## Danio rerio Translation initiation factor eIF2B subunit beta (eif2b2) [Q6NXC7]

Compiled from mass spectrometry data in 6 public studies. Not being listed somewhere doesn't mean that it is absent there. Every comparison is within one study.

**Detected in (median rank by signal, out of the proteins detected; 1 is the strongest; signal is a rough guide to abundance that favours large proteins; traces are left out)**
- liver; no. 2100 of 5200 (1 study)
- embryo; no. 2100 of 3800 (1 study)
- PAC2 cells; no. 2700 of 6400 (1 study)
- larval trunk; no. 2700 of 5700 (1 study)
- sperm; no. 2900 of 4700 (1 study)
- atrium; no. 3100 of 5300 (1 study)
- ventricle; no. 3200 of 5000 (1 study)